**TG 15:0_17:1_17:1**

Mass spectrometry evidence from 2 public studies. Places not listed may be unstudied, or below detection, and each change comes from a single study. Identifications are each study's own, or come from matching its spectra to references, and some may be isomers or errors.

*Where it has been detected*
* blood plasma (Homo sapiens)	1 study
* inguinal adipose tissue (Mus musculus)	1 study
* perigonadal adipose tissue (Mus musculus)	1 study

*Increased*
* diabetic kidney disease vs healthy control — blood plasma of adult human donors — 1.8× (n=15)